== Dmel\CG4390, S-formylglutathione hydrolase, Drosophila melanogaster ==

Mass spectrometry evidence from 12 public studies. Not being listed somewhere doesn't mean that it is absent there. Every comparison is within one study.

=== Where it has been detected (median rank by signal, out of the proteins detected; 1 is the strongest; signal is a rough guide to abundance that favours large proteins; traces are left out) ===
* prepupa; no. 560 of 6900 (1 study)
* testis; no. 650 of 5700 (1 study)
* head; no. 900 of 5300 (3 studies, 730 to 1100)
* larva; no. 960 of 5100 (2 studies, 740 to 1200)
* S2 cells (Drosophila melanogaster with Cricket paralysis virus); no. 500 of 1400 (1 study)
* midgut; no. 670 of 2400 (1 study)
* S2 cells; no. 530 of 1400 (1 study)
* embryo; no. 1000 of 1600 (1 study)

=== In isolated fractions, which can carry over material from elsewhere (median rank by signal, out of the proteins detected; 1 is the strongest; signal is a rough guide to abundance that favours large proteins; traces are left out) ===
* L2-4 cells, cytoplasm; no. 550 of 3300 (1 study)
* L2-4 cells, membranes; no. 920 of 3900 (1 study)
* L2-4 cells, soluble nuclear extract; no. 920 of 3800 (1 study)

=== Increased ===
* P. entomophila infection (6 h) vs uninfected — dissected guts of adult male Drosophila melanogaster — 2.9× (n=5)
* P. entomophila infection (16 h) vs uninfected — dissected guts of adult male Drosophila melanogaster — 4.4× (n=5)
* P. entomophila infection (16 h) vs uninfected — dissected guts of adult female Drosophila melanogaster — 3.9× (n=5)

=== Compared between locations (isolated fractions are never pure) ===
* jump muscle vs flight muscle — Drosophila melanogaster — 1.4× lower (n=2)